Homo sapiens PRICKLE2, Prickle-like protein 2

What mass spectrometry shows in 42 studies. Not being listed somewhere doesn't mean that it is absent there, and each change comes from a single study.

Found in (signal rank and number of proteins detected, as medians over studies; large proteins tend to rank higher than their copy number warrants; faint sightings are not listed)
* mesenchymal stem cells	rank 2300 of 6300 (1 study)
* hippocampus	rank 2300 of 5300 (1 study)
* prefrontal cortex	rank 2900 of 8500 (1 study)
* CA1 region of hippocampus	rank 2400 of 5300 (1 study)
* cortical organoids	rank 2700 of 6100 (1 study)
* iPSC-derived neural cells	rank 3300 of 8300 (1 study)
* kidney tubular epithelial cells	rank 4000 of 9200 (1 study)
* iPSC-derived astrocytes (Homo sapiens with JC polyomavirus)	rank 3700 of 7600 (1 study)
* cerebral cortex	rank 3200 of 5600 (1 study)
* kidney	rank 3900 of 6400 (1 study)
* iPSC-derived dopaminergic neurons	rank 4600 of 8800 (1 study)
* RCC4 cells	rank 3900 of 6300 (1 study)
* cultured adipocytes	rank 4000 of 6000 (1 study)
* proximal tubular epithelial cells	rank 4300 of 6400 (1 study)
* midbrain organoids	rank 4300 of 6300 (1 study)
* ARPE-19 cells	rank 4900 of 8300 (1 study)
* hippocampal graft (Homo sapiens with Mus musculus)	rank 4800 of 7600 (1 study)
* thoracic aorta	rank 4600 of 6800 (1 study)

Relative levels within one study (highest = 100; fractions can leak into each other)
* BT-549 cells 100, HCC70 cells 43, MCF7 cells 41, SK-BR-3 cells 36, down to LCC2 cells 24
* HCC1419 cells 100, MCF7 cells 51, MDA-MB-157 cells 37, BT-20 cells 36, down to HCC38 cells 25
* BT-549 cells 100, MDA-MB-453 cells 59, SUM185PE cells 59, HCC1937 cells 48, down to HCC2157 cells 32

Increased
* brain microvessels isolated from post-mortem human cortex; development group (neonates and infants) vs children and adults: 4.2x (n=10)
* 10-week cortical organoids differentiated from human induced pluripotent stem cells vs human induced pluripotent stem cells (UCLiOO017-A-1 line); cortical organoids (IDMA medium) vs undifferentiated iPSCs: quantified only in IDMA organoid (n=3)
* 10-week cortical organoids differentiated from human induced pluripotent stem cells vs human induced pluripotent stem cells (UCLiOO017-A-1 line); cortical organoids (BrainPhys medium) vs undifferentiated iPSCs: quantified only in BrainPhys organoid (n=3)
* patient-derived GNS166 glioma stem cells cultured as adherent neural stem cell cultures; 5 µM FRB56 vs untreated: 1.6x (n=4)
* human hiPSC-derived Ngn2-induced neurons vs human hiPSCs; Ngn2-induced neurons (18 days) vs hiPSCs: 27x (n=2)
* human iPSC-derived cells carrying doxycycline-inducible NGN2, cultured feeder-free; day 7 of neuronal induction vs undifferentiated iPSCs: quantified only in Day 7 neurons (n=3)
* human iPSC-derived cells carrying doxycycline-inducible NGN2, cultured feeder-free; day 14 of neuronal induction vs undifferentiated iPSCs: quantified only in Day 14 neurons (n=3)
* human induced pluripotent stem cells differentiated into keratinocytes in culture; passage 0 vs day 17 of differentiation: 1.8x (n=5)
* human KOLF2.1J iPSCs differentiated into neurons in culture; day 14 of neuronal differentiation vs undifferentiated iPSCs: 2.6x (n=5)
* human KOLF2.1J iPSCs differentiated into neurons in culture; day 21 of neuronal differentiation vs undifferentiated iPSCs: 4.3x (n=5)
* human KOLF2.1J iPSCs differentiated into neurons in culture; day 28 of neuronal differentiation vs undifferentiated iPSCs: 4.8x (n=5)
* human Ff-I01 iPSCs differentiated into hepatocyte-like cells in 2D culture; day 7 of differentiation vs day 0 iPSCs: 5.6x (n=3)
* human Ff-I01 iPSCs differentiated into hepatocyte-like cells in 2D culture; day 9 of differentiation vs day 0 iPSCs: 6.5x (n=3)
* human Ff-I01 iPSCs differentiated into hepatocyte-like cells in 2D culture; day 11 of differentiation vs day 0 iPSCs: 7.8x (n=3)
* human Ff-I01 iPSCs differentiated into hepatocyte-like cells in 2D culture; day 13 of differentiation vs day 0 iPSCs: 12x (n=3); this study has 2 more such comparisons
* human JMSU1 bladder cancer cells; erdafitinib-resistant vs parental: quantified only in resistant (n=3)
* pancreatic cells differentiated in vitro from human embryonic stem cell line HUES8; day 59 duct-like organoids vs day 13 pancreatic progenitors: 1.9x (n=3)
* intact dorsal forebrain-enriched telencephalic organoids grown from human H9 embryonic stem cells; day 90 vs day 60: 1.5x (n=3)

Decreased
* human ASC/TERT1 adipose-derived mesenchymal stem cells carrying an empty vector; osteogenic induction for 14 days vs growth medium (day 0), mock control cells: 1.8x (n=3)
* human iPSC-derived (KOLF2.1J) neurons differentiated for 21 days; H1N1 (MOI 5, 48 h) vs mock infection: 2.1x (n=3)
* human iPSC-derived (KOLF2.1J) neurons differentiated for 21 days; H1N1 (MOI 5, 5 days) vs mock infection: 2.1x (n=3)
* in vitro differentiated human SGBS adipocytes; 10 µM TBBPA vs DMSO (8 days): 1.8x (n=4)

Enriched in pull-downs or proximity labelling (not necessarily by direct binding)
* streptavidin pull-downs of biotinylated proteins from human HEK293 T-REx cells expressing miniTurboID-V5; PRICKLE2 miniTurboID vs miniTurboID alone: quantified only in PRICKLE2 bait (n=5)
* streptavidin pull-downs of biotinylated proteins from human HEK293 T-REx cells expressing miniTurboID-V5; PRICKLE3 miniTurboID vs miniTurboID alone: quantified only in PRICKLE3 bait (n=5)
* GFP-Trap pull-downs from human hTERT-RPE1 cells stably expressing GFP-WDFY2 vs GFP-Trap pull-downs from human hTERT-RPE1 cells stably expressing GFP; GFP-WDFY2 pull-down vs GFP alone: quantified only in GFP-WDFY2 (n=3)
* streptavidin pull-downs of biotinylated proteins from human MRC-5/hTERT lung fibroblasts expressing TurboID fusions; TYK2-TurboID vs TurboID-GFP-NES, no IFN-α2: 7.5x (n=3)
* streptavidin pull-downs of biotinylated proteins from human MRC-5/hTERT lung fibroblasts expressing TurboID fusions; TYK2-TurboID vs TurboID-GFP-NES, both with IFN-α2 for 20 min: 8.1x (n=3)
* streptavidin pull-downs of biotinylated proteins from human MRC-5/hTERT lung fibroblasts expressing TurboID fusions; TYK2-TurboID vs TurboID-GFP-NES, both with IFN-α2 for 120 min: 23x (n=3)

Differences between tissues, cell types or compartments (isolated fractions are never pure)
* Homo sapiens A549 cells; late vs early endosomes, infected without amphotericin B: 2x lower (n=3)

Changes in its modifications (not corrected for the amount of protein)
* S463 phosphorylation (Q7Z3G6): human BT-474 cells; 10% serum (10 min) vs untreated: 7.6x lower (n=4)
* S463 phosphorylation (Q7Z3G6): human cardiac myocytes (HCM) in culture; 10% serum (10 min) vs untreated: 2.7x lower (n=4)
* S571 phosphorylation (Q7Z3G6): human BL-2 Burkitt lymphoma cells; 30 min anti-IgM stimulation vs unstimulated, both with DMSO solvent: 1.7x lower (n=2)
* S596 phosphorylation (Q7Z3G6): human cardiac myocytes (HCM) in culture; 10% serum (10 min) vs untreated: 1.8x lower (n=4)
* S642 phosphorylation (Q7Z3G6): human ML-1 cells; 10% serum (10 min) vs untreated: 7.4x lower (n=4)
* S695 phosphorylation (Q7Z3G6): washed blood platelets from healthy adult volunteers; CRP-XL (10 µg/ml, 5 min) vs resting: 1.3x lower (n=5)
* S695 phosphorylation (Q7Z3G6): human DLD-1 cells; 10% serum (10 min) vs untreated: 240x higher (n=4)
* S731 phosphorylation (Q7Z3G6): human BT-474 cells; 10% serum (10 min) vs untreated: 4.1x lower (n=4)
* S731 phosphorylation (Q7Z3G6): human cardiac myocytes (HCM) in culture; 10% serum (10 min) vs untreated: 1.5x higher (n=4)
* S731 phosphorylation (Q7Z3G6): human DLD-1 cells; 10% serum (10 min) vs untreated: 23x higher (n=4)
* S731 phosphorylation (Q7Z3G6): human ML-1 cells; 10% serum (10 min) vs untreated: 1.9x higher (n=4)
* S731 phosphorylation (Q7Z3G6): differentiated human SGBS adipocytes at day 12; 2 µM rosiglitazone vs solvent control: quantified only in solvent (n=4)
* S731 phosphorylation (Q7Z3G6): differentiated human SGBS adipocytes at day 12 vs human SGBS preadipocytes; differentiated adipocytes (solvent) vs preadipocytes: 4.1x lower (n=4)
* S740 phosphorylation (Q7Z3G6): human cardiac myocytes (HCM) in culture; 10% serum (10 min) vs untreated: 2.2x lower (n=4)
* S740 phosphorylation (Q7Z3G6): human ML-1 cells; 10% serum (10 min) vs untreated: 2.4x lower (n=4)
* S753 phosphorylation (Q7Z3G6): human RPE-1 retinal pigment epithelial cells; DYRK1A(WT)-SFB overexpression vs parental: 1.4x higher (n=4)
* S806 phosphorylation (Q7Z3G6): human NCI-H358 lung cancer cells; MRTX1257 (24 h) vs DMSO: 1.4x higher (n=4)
* S806 phosphorylation (Q7Z3G6): human NCI-H358 lung cancer cells; MRTX1257 (72 h) vs DMSO: 1.5x higher (n=4)
* S806 phosphorylation (Q7Z3G6): differentiated human SGBS adipocytes at day 12; 2 µM rosiglitazone vs solvent control: 1.9x lower (n=4)
* S806 phosphorylation (Q7Z3G6): differentiated human SGBS adipocytes at day 12 vs human SGBS preadipocytes; differentiated adipocytes (solvent) vs preadipocytes: 7.1x higher (n=4)
* T534 phosphorylation (Q7Z3G6): human RPE-1 retinal pigment epithelial cells; DYRK1A(WT)-SFB overexpression vs parental: 1.8x higher (n=4)
* T534 phosphorylation (Q7Z3G6): human RPE-1 retinal pigment epithelial cells; kinase-dead DYRK1A(K188R)-SFB vs wild-type DYRK1A-SFB overexpression: 1.6x lower (n=4)
* T539 phosphorylation (Q7Z3G6): differentiated human SGBS adipocytes at day 12; 2 µM rosiglitazone vs solvent control: 1.9x higher (n=4)